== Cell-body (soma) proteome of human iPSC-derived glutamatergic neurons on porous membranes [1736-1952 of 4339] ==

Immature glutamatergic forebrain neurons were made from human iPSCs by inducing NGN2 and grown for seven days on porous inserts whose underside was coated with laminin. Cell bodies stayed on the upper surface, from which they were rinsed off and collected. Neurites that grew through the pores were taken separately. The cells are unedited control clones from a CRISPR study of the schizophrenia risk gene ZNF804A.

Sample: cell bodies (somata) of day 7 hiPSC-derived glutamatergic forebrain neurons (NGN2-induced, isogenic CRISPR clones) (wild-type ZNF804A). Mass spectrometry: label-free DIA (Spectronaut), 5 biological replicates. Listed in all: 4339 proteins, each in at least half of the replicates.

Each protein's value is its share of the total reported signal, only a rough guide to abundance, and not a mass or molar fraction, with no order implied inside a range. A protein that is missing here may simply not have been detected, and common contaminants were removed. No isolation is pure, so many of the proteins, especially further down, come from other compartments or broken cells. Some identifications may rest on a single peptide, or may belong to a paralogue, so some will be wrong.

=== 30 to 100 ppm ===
- ABAT – 4-aminobutyrate aminotransferase, mitochondrial [P80404] [annotated in: mitochondrion]
- ABHD10 – Palmitoyl-protein thioesterase ABHD10, mitochondrial [Q9NUJ1] [annotated in: mitochondrion]
- ABHD16A – Phosphatidylserine lipase ABHD16A [O95870] [annotated in: membrane]
- ACOT9 – Acyl-coenzyme A thioesterase 9, mitochondrial [Q9Y305] [annotated in: mitochondrion]
- ACOX1 – Peroxisomal acyl-coenzyme A oxidase 1 [Q15067] [annotated in: peroxisome]
- ACSL1 – Long-chain-fatty-acid--CoA ligase 1 [P33121] [annotated in: mitochondrion and peroxisome]
- ACSL3 – Fatty acid CoA ligase Acsl3 [O95573] [annotated in: mitochondrion and peroxisome]
- ADAM10 – Disintegrin and metalloproteinase domain-containing protein 10 [O14672] [annotated in: cell membrane and Golgi]
- ADRM1 – Proteasomal ubiquitin receptor ADRM1 [Q16186] [annotated in: cytoplasm and nucleus]
- AGFG1 – Arf-GAP domain and FG repeat-containing protein 1 [P52594] [annotated in: nucleus and cytoplasmic vesicle]
- AIDA – Axin interactor, dorsalization-associated protein [Q96BJ3]
- ALDH3A2 – Aldehyde dehydrogenase family 3 member A2 [P51648] [annotated in: microsome membrane and endoplasmic reticulum]
- ANK3 – Ankyrin-3 [Q12955] [annotated in: cytoplasm and cytoskeleton]
- AP1M1 – AP-1 complex subunit mu-1 [Q9BXS5] [annotated in: Golgi and cytoplasmic vesicle]
- AP3D1 – AP-3 complex subunit delta-1 [O14617] [annotated in: cytoplasm and Golgi]
- APP – Amyloid-beta A4 protein [A0A0A0MRG2]
- ARHGAP1 – Rho GTPase-activating protein 1 [Q07960] [annotated in: cytoplasm]
- ARIH1 – E3 ubiquitin-protein ligase ARIH1 [Q9Y4X5] [annotated in: cytoplasm and nucleus]
- ASH2L – Set1/Ash2 histone methyltransferase complex subunit ASH2 [Q9UBL3] [annotated in: nucleus]
- ATP1B3 – Sodium/potassium-transporting ATPase subunit beta-3 [P54709] [annotated in: apical cell membrane and basolateral cell membrane]
- B3GAT3 – Galactosylgalactosylxylosylprotein 3-beta-glucuronosyltransferase 3 [O94766] [annotated in: Golgi]
- BACC1 – BPTF-associated chromatin complex component 1 [Q8IXM2] [annotated in: nucleus]
- BAIAP2 – BAR/IMD domain-containing adapter protein 2 [Q9UQB8] [annotated in: cytoplasm and membrane]
- BCAP31 – B-cell receptor-associated protein 31 [P51572] [annotated in: endoplasmic reticulum]
- BCAS2 – Pre-mRNA-splicing factor SPF27 [O75934] [annotated in: nucleus and nucleolus]
- BPNT1 – 3'(2'),5'-bisphosphate nucleotidase 1 [O95861]
- CAMLG – Guided entry of tail-anchored proteins factor CAMLG [P49069] [annotated in: endoplasmic reticulum]
- CAP2 – Adenylyl cyclase-associated protein 2 [P40123] [annotated in: cell membrane]
- CARHSP1 – Calcium-regulated heat-stable protein 1 [Q9Y2V2] [annotated in: cytoplasm and p-body]
- CAT – Catalase [P04040] [annotated in: peroxisome]
- CCDC88A – Girdin [Q3V6T2] [annotated in: cell membrane and cytoplasm]
- CD47 – Leukocyte surface antigen CD47 [Q08722] [annotated in: cell membrane]
- CD81 – CD81 antigen [P60033] [annotated in: cell membrane and basolateral cell membrane]
- CELF2 – CUGBP Elav-like family member 2 [A0A0J9YXJ0]
- CENPV – Centromere protein V [Q7Z7K6] [annotated in: chromosome and centromere]
- CFAP20 – Cilia- and flagella-associated protein 20 [Q9Y6A4] [annotated in: nucleus and cytoplasm]
- CGGBP1 – CGG triplet repeat-binding protein 1 [Q9UFW8] [annotated in: nucleus]
- CHORDC1 – Cysteine and histidine-rich domain-containing protein 1 [Q9UHD1]
- CIAO1 – Probable cytosolic iron-sulfur protein assembly protein CIAO1 [O76071] [annotated in: cytoplasm]
- CLPX – ATP-dependent clpX-like chaperone, mitochondrial [O76031] [annotated in: mitochondrion]
- CNOT2 – CCR4-NOT transcription complex subunit 2 [Q9NZN8] [annotated in: cytoplasm and nucleus]
- CNOT3 – CCR4-NOT transcription complex subunit 3 [O75175] [annotated in: cytoplasm and nucleus]
- CNOT9 – CCR4-NOT transcription complex subunit 9 [Q92600] [annotated in: nucleus and cytoplasm]
- COPS5 – COP9 signalosome complex subunit 5 [Q92905] [annotated in: cytoplasm and cytosol]
- COX18 – Cytochrome c oxidase assembly protein COX18, mitochondrial [Q8N8Q8] [annotated in: mitochondrion]
- CPT2 – Carnitine O-palmitoyltransferase 2, mitochondrial [P23786] [annotated in: mitochondrion]
- CRACD – Capping protein-inhibiting regulator of actin dynamics [Q6ZU35] [annotated in: cytoplasm and cytosol]
- CRAT – Carnitine O-acetyltransferase [P43155] [annotated in: endoplasmic reticulum and peroxisome]
- CSNK1E – Casein kinase I isoform epsilon [P49674] [annotated in: cytoplasm and nucleus]
- CTNNA2 – Catenin alpha-2 [P26232] [annotated in: cell membrane and cytoplasm]
- CYC1 – Cytochrome c1, heme protein, mitochondrial [P08574] [annotated in: mitochondrion]
- DAP3 – Small ribosomal subunit protein mS29 [P51398] [annotated in: mitochondrion]
- DBNL – Drebrin-like protein [Q9UJU6] [annotated in: cytoplasm and cytoskeleton]
- DBR1 – Lariat debranching enzyme [Q9UK59] [annotated in: nucleus]
- DNAJA3 – DnaJ homolog subfamily A member 3, mitochondrial [Q96EY1] [annotated in: mitochondrion and cytoplasm]
- DNAJC9 – DnaJ homolog subfamily C member 9 [Q8WXX5] [annotated in: nucleus and cytoplasm]
- DPF2 – Zinc finger protein ubi-d4 [Q92785] [annotated in: nucleus and cytoplasm]
- DYNLRB1 – Dynein light chain roadblock-type 1 [Q9NP97] [annotated in: cytoplasm and cytoskeleton]
- ECPAS – Proteasome adapter and scaffold protein ECM29 [Q5VYK3] [annotated in: endoplasmic reticulum and endosome]
- EEA1 – Early endosome antigen 1 [Q15075] [annotated in: cytoplasm and early endosome membrane]
- EMC3 – ER membrane protein complex subunit 3 [Q9P0I2] [annotated in: endoplasmic reticulum]
- EMC8 – ER membrane protein complex subunit 8 [O43402] [annotated in: endoplasmic reticulum]
- ENOPH1 – Enolase-phosphatase E1 [Q9UHY7] [annotated in: cytoplasm and nucleus]
- ERGIC1 – Endoplasmic reticulum-Golgi intermediate compartment protein 1 [Q969X5] [annotated in: endoplasmic reticulum and Golgi]
- EXOC7 – Exocyst complex component 7 [B4DJ07]
- FAHD2A – Oxaloacetate tautomerase FAHD2A, mitochondrial [Q96GK7] [annotated in: mitochondrion]
- FOXRED1 – FAD-dependent oxidoreductase domain-containing protein 1 [Q96CU9] [annotated in: mitochondrion]
- GALC – Galactocerebrosidase [P54803] [annotated in: lysosome]
- GAR1 – H/ACA ribonucleoprotein complex subunit 1 [Q9NY12] [annotated in: nucleus and nucleolus]
- GHITM – Growth hormone-inducible transmembrane protein [Q9H3K2] [annotated in: mitochondrion]
- GMPPB – Mannose-1-phosphate guanylyltransferase catalytic subunit beta [Q9Y5P6] [annotated in: cytoplasm]
- GNA13 – Guanine nucleotide-binding protein subunit alpha-13 [Q14344] [annotated in: cell membrane and melanosome]
- GOLM1 – Golgi membrane protein 1 [Q8NBJ4] [annotated in: Golgi]
- GOLM2 – Protein GOLM2 [Q6P4E1] [annotated in: membrane]
- GRM2 – Metabotropic glutamate receptor 2 [Q14416] [annotated in: cell membrane and synapse]
- GRPEL1 – GrpE protein homolog 1, mitochondrial [Q9HAV7] [annotated in: mitochondrion]
- GTF3C2 – General transcription factor 3C polypeptide 2 [Q8WUA4] [annotated in: nucleus]
- HMGA1 – High mobility group protein HMG-I/HMG-Y [P17096] [annotated in: nucleus and chromosome]
- HPRT1 – Hypoxanthine-guanine phosphoribosyltransferase [P00492] [annotated in: cytoplasm]
- HSPA2 – Heat shock-related 70 kDa protein 2 [P54652] [annotated in: cytoplasm and cytoskeleton]
- ISOC1 – Isochorismatase domain-containing protein 1 [Q96CN7]
- ITSN1 – Intersectin-1 [Q15811] [annotated in: endomembrane system and synapse]
- KALRN – Kalirin [O60229] [annotated in: cytoplasm and cytoskeleton]
- KCTD12 – BTB/POZ domain-containing protein KCTD12 [Q96CX2] [annotated in: presynaptic cell membrane and postsynaptic cell membrane]
- KIF21A – Kinesin-like protein KIF21A [Q7Z4S6] [annotated in: cytoplasm and cytoskeleton]
- KLC2 – Kinesin light chain 2 [Q9H0B6] [annotated in: cytoplasm and cytoskeleton]
- LACTB – Serine beta-lactamase-like protein LACTB, mitochondrial [P83111] [annotated in: mitochondrion]
- LANCL2 – LanC-like protein 2 [Q9NS86] [annotated in: nucleus and cytoplasm]
- LCMT1 – Leucine carboxyl methyltransferase 1 [Q9UIC8]
- LIMS1 – LIM and senescent cell antigen-like-containing domain protein 1 [P48059] [annotated in: cell junction and focal adhesion]
- LSM6 – U6 snRNA-associated Sm-like protein LSm6 [P62312] [annotated in: cytoplasm and nucleus]
- M6PR – Cation-dependent mannose-6-phosphate receptor [P20645] [annotated in: lysosome]
- MAGED2 – Melanoma-associated antigen D2 [Q9UNF1]
- MAP2K6 – Dual specificity mitogen-activated protein kinase kinase 6 [P52564] [annotated in: nucleus and cytoplasm]
- MCCC2 – Methylcrotonoyl-CoA carboxylase beta chain, mitochondrial [Q9HCC0] [annotated in: mitochondrion]
- MCM2 – DNA replication licensing factor MCM2 [P49736] [annotated in: nucleus and chromosome]
- MEN1 – Menin [O00255] [annotated in: nucleus]
- METAP2 – Methionine aminopeptidase 2 [P50579] [annotated in: cytoplasm]
- MEX3A – RNA-binding protein MEX3A [A1L020] [annotated in: cytoplasm and nucleus]
- MGST3 – Glutathione S-transferase 3, mitochondrial [O14880] [annotated in: mitochondrion]
- MIA3 – Transport and Golgi organization protein 1 homolog [Q5JRA6] [annotated in: endoplasmic reticulum]
- MMAB – Corrinoid adenosyltransferase MMAB [Q96EY8] [annotated in: mitochondrion]
- MPDU1 – Mannose-P-dolichol utilization defect 1 protein [O75352] [annotated in: membrane]
- MRPL19 – Large ribosomal subunit protein bL19m [P49406] [annotated in: mitochondrion]
- MRPL38 – Large ribosomal subunit protein mL38 [Q96DV4] [annotated in: mitochondrion]
- MRPL4 – Large ribosomal subunit protein uL4m [Q9BYD3] [annotated in: mitochondrion]
- MRPS23 – Small ribosomal subunit protein mS23 [Q9Y3D9] [annotated in: mitochondrion]
- MRPS27 – Small ribosomal subunit protein mS27 [Q92552] [annotated in: cytoplasm and mitochondrion]
- MRPS28 – Small ribosomal subunit protein bS1m [Q9Y2Q9] [annotated in: mitochondrion]
- MRPS31 – Small ribosomal subunit protein mS31 [Q92665] [annotated in: mitochondrion]
- NAA50 – N-alpha-acetyltransferase 50 [Q9GZZ1] [annotated in: cytoplasm and nucleus]
- NAGLU – Alpha-N-acetylglucosaminidase [P54802] [annotated in: lysosome]
- NARS2 – Asparaginyl-tRNA synthetase [Q96I59] [annotated in: mitochondrion]
- NAV1 – Neuron navigator 1 [Q8NEY1] [annotated in: cytoplasm and cytoskeleton]
- NAXE – NAD(P)H-hydrate epimerase [Q8NCW5] [annotated in: mitochondrion and secreted]
- NCLN – BOS complex subunit NCLN [Q969V3] [annotated in: endoplasmic reticulum]
- NDUFA8 – NADH dehydrogenase [ubiquinone] 1 alpha subcomplex subunit 8 [P51970] [annotated in: mitochondrion]
- NDUFB8 – NADH dehydrogenase [ubiquinone] 1 beta subcomplex subunit 8, mitochondrial [O95169] [annotated in: mitochondrion]
- NDUFS4 – NADH dehydrogenase [ubiquinone] iron-sulfur protein 4, mitochondrial [O43181] [annotated in: mitochondrion]
- NHERF1 – Na(+)/H(+) exchange regulatory cofactor NHE-RF1 [O14745] [annotated in: cytoplasm and apical cell membrane]
- NIT1 – Deaminated glutathione amidase [Q86X76] [annotated in: mitochondrion and cytoplasm]
- NOL4L – Nucleolar protein 4-like [A0A087X0N3]
- NRF1 – Nuclear respiratory factor 1 [Q16656] [annotated in: nucleus]
- NUDT3 – Diphosphoinositol polyphosphate phosphohydrolase 1 [O95989] [annotated in: cytoplasm and nucleus]
- NUP153 – Nuclear pore complex protein Nup153 [P49790] [annotated in: nucleus and nuclear pore complex]
- NUP85 – Nuclear pore complex protein Nup85 [Q9BW27] [annotated in: nucleus and nuclear pore complex]
- OSBPL8 – Oxysterol-binding protein-related protein 8 [Q9BZF1] [annotated in: endoplasmic reticulum and nucleus]
- PBDC1 – Protein PBDC1 [Q9BVG4]
- PCDHB8 – Protocadherin beta-8 [Q9UN66] [annotated in: cell membrane]
- PCDHGB6 – Protocadherin gamma-B6 [Q9Y5F9] [annotated in: cell membrane]
- PDCD10 – Programmed cell death protein 10 [Q9BUL8] [annotated in: cytoplasm and Golgi]
- PEG10 – Retrotransposon-derived protein PEG10 [Q86TG7] [annotated in: extracellular vesicle membrane and cytoplasm]
- PEX14 – Peroxisomal membrane protein PEX14 [O75381] [annotated in: peroxisome]
- PGM2 – Phosphopentomutase [Q96G03] [annotated in: cytoplasm and cytosol]
- PHC2 – Polyhomeotic-like protein 2 [Q8IXK0] [annotated in: nucleus]
- PHF23 – PHD finger protein 23 [Q9BUL5] [annotated in: nucleus and cytoplasm]
- PIN1 – Peptidyl-prolyl cis-trans isomerase NIMA-interacting 1 [Q13526] [annotated in: nucleus and cytoplasm]
- PLEKHA6 – Pleckstrin homology domain-containing family A member 6 [A0A1B0GUN5]
- PLOD1 – Procollagen-lysine,2-oxoglutarate 5-dioxygenase 1 [Q02809] [annotated in: rough endoplasmic reticulum membrane]
- PMM2 – Phosphomannomutase 2 [O15305] [annotated in: cytoplasm]
- PPAT – Amidophosphoribosyltransferase [Q06203]
- PPP1CB – Serine/threonine-protein phosphatase PP1-beta catalytic subunit [P62140] [annotated in: cytoplasm and nucleus]
- PPP2R5E – Serine/threonine-protein phosphatase 2A 56 kDa regulatory subunit epsilon isoform [Q16537] [annotated in: cytoplasm]
- PPT1 – Palmitoyl-protein thioesterase 1 [P50897] [annotated in: lysosome and secreted]
- PRPF31 – U4/U6 small nuclear ribonucleoprotein Prp31 [Q8WWY3] [annotated in: nucleus and cajal body]
- PSMD9 – 26S proteasome non-ATPase regulatory subunit 9 [O00233]
- PSME1 – Proteasome activator complex subunit 1 [Q06323]
- PTMS – Parathymosin [P20962]
- PUM1 – Pumilio homolog 1 [Q5T1Z4]
- RAB1A – Ras-related protein Rab-1A [P62820] [annotated in: Golgi and endoplasmic reticulum]
- RAB33B – Ras-related protein Rab-33B [Q9H082] [annotated in: Golgi and preautophagosomal structure membrane]
- RAB3C – Ras-related protein Rab-3C [Q96E17] [annotated in: cell membrane]
- RAE1 – mRNA export factor RAE1 [P78406] [annotated in: cytoplasm and nucleus]
- RBM7 – RNA-binding protein 7 [Q9Y580] [annotated in: nucleus and nucleoplasm]
- RFC4 – Replication factor C subunit 4 [P35249] [annotated in: nucleus]
- RGS10 – Regulator of G-protein signaling 10 [O43665] [annotated in: cytoplasm and cytosol]
- RHOT2 – Mitochondrial Rho GTPase 2 [Q8IXI1] [annotated in: mitochondrion]
- RMDN1 – Regulator of microtubule dynamics protein 1 [Q96DB5] [annotated in: cytoplasm and cytoskeleton]
- RNF40 – E3 ubiquitin-protein ligase BRE1B [O75150] [annotated in: nucleus]
- ROBO1 – Roundabout homolog 1 [Q9Y6N7] [annotated in: cell membrane and cell projection]
- RPL21 – Large ribosomal subunit protein eL21 [P46778] [annotated in: cytoplasm and cytosol]
- RPL32 – Large ribosomal subunit protein eL32 [P62910] [annotated in: cytoplasm]
- RPRD1A – Regulation of nuclear pre-mRNA domain-containing protein 1A [Q96P16] [annotated in: nucleus]
- SCAF4 – SR-related and CTD-associated factor 4 [O95104] [annotated in: nucleus]
- SCP2 – Sterol carrier protein 2 [P22307] [annotated in: peroxisome and cytoplasm]
- SCRIB – Protein scribble homolog [Q14160] [annotated in: cell membrane and cell junction]
- SEC16A – Protein transport protein Sec16A [O15027] [annotated in: endoplasmic reticulum and Golgi]
- SEMA4C – Semaphorin-4C [Q9C0C4] [annotated in: postsynaptic density membrane and cytoplasmic vesicle]
- SENP3 – Sentrin-specific protease 3 [Q9H4L4] [annotated in: nucleus and nucleolus]
- SESTD1 – SEC14 domain and spectrin repeat-containing protein 1 [Q86VW0]
- SGPL1 – Sphingosine-1-phosphate lyase 1 [O95470] [annotated in: endoplasmic reticulum]
- SGTB – Small glutamine-rich tetratricopeptide repeat-containing protein beta [Q96EQ0]
- SH3GL1 – Endophilin-A2 [Q99961] [annotated in: cytoplasm and early endosome membrane]
- SLC12A2 – Solute carrier family 12 member 2 [P55011] [annotated in: basolateral cell membrane]
- SLC37A3 – Sugar phosphate exchanger 3 [Q8NCC5] [annotated in: endoplasmic reticulum and lysosome]
- SLC38A7 – Sodium-coupled neutral amino acid transporter 7 [Q9NVC3] [annotated in: lysosome and cell projection]
- SLIRP – SRA stem-loop-interacting RNA-binding protein, mitochondrial [Q9GZT3] [annotated in: mitochondrion and nucleus]
- SMNDC1 – Survival of motor neuron-related-splicing factor 30 [O75940] [annotated in: nucleus and cajal body]
- SNRPC – U1 small nuclear ribonucleoprotein C [P09234] [annotated in: nucleus]
- SOD2 – Superoxide dismutase [Mn], mitochondrial [P04179] [annotated in: mitochondrion]
- SORD – Sorbitol dehydrogenase [Q00796] [annotated in: mitochondrion and cell projection]
- SRPK2 – SRSF protein kinase 2 [P78362] [annotated in: cytoplasm and nucleus]
- SRRM1 – Serine/arginine repetitive matrix protein 1 [Q8IYB3] [annotated in: nucleus]
- STAU2 – Double-stranded RNA-binding protein Staufen homolog 2 [Q9NUL3] [annotated in: cytoplasm and nucleus]
- STK24 – Serine/threonine-protein kinase 24 [Q9Y6E0] [annotated in: cytoplasm and nucleus]
- STRN4 – Striatin-4 [Q9NRL3] [annotated in: cytoplasm]
- STUB1 – E3 ubiquitin-protein ligase CHIP [Q9UNE7] [annotated in: cytoplasm and nucleus]
- SURF4 – Surfeit locus protein 4 [O15260] [annotated in: endoplasmic reticulum and Golgi]
- SYT11 – Synaptotagmin-11 [Q9BT88] [annotated in: cytoplasmic vesicle membrane and perikaryon]
- TBC1D24 – TBC1 domain family member 24 [Q9ULP9] [annotated in: cell membrane and cytoplasm]
- TBCD – Tubulin-specific chaperone D [Q9BTW9] [annotated in: cell junction and tight junction]
- TERF2IP – Telomeric repeat-binding factor 2-interacting protein 1 [Q9NYB0] [annotated in: nucleus and cytoplasm]
- TIGAR – Fructose-2,6-bisphosphatase TIGAR [Q9NQ88] [annotated in: cytoplasm and nucleus]
- TIMM22 – Mitochondrial import inner membrane translocase subunit Tim22 [Q9Y584] [annotated in: mitochondrion]
- TIPRL – TIP41-like protein [O75663] [annotated in: cytoplasm]
- TMEM106B – Transmembrane protein 106B [Q9NUM4] [annotated in: late endosome membrane and lysosome]
- TMEM30A – Cell cycle control protein 50A [Q9NV96] [annotated in: membrane and cell membrane]
- TOMM40 – Mitochondrial import receptor subunit TOM40 homolog [O96008] [annotated in: mitochondrion]
- TRIM24 – Transcription intermediary factor 1-alpha [O15164] [annotated in: nucleus and cytoplasm]
- TRMT5 – tRNA (guanine(37)-N(1))-methyltransferase [Q32P41] [annotated in: mitochondrion and nucleus]
- TRUB1 – Pseudouridylate synthase TRUB1 [Q8WWH5] [annotated in: nucleus and cytoplasm]
- TTC5 – Tetratricopeptide repeat protein 5 [Q8N0Z6] [annotated in: nucleus and cytoplasm]
- TTLL12 – Tubulin--tyrosine ligase-like protein 12 [Q14166] [annotated in: cytoplasm and midbody]
- TUBG1 – Tubulin gamma-1 chain [P23258] [annotated in: cytoplasm and cytoskeleton]
- TWF2 – Twinfilin-2 [Q6IBS0] [annotated in: cytoplasm and cytoskeleton]
- UBE2D1/UBE2D4 – Ubiquitin-conjugating enzyme E2 D1 [P51668] [annotated in: cytoplasm]
- UBE2E1/UBE2E3/UBE2E2 – Ubiquitin-conjugating enzyme E2 E1 [P51965] [annotated in: nucleus]
- UGDH – UDP-glucose 6-dehydrogenase [O60701]
- VAC14 – Protein VAC14 homolog [Q08AM6] [annotated in: endosome membrane and microsome membrane]
- VPS36 – Vacuolar protein-sorting-associated protein 36 [Q86VN1] [annotated in: cytoplasm and endosome]
- VTI1B – Vesicle transport through interaction with t-SNAREs homolog 1B [Q9UEU0] [annotated in: early endosome membrane and late endosome membrane]
- WARS1 – Tryptophan--tRNA ligase, cytoplasmic [P23381] [annotated in: cytoplasm]
- WASF1 – Actin-binding protein WASF1 [Q92558] [annotated in: cytoplasm and cytoskeleton]
- XPO7 – Exportin-7 [Q9UIA9] [annotated in: cytoplasm and nucleus]
- XPOT – Exportin-T [O43592] [annotated in: nucleus and cytoplasm]
- ZMYM2 – Zinc finger MYM-type protein 2 [Q9UBW7] [annotated in: nucleus]
- ZNF579 – Zinc finger protein 579 [Q8NAF0] [annotated in: nucleus]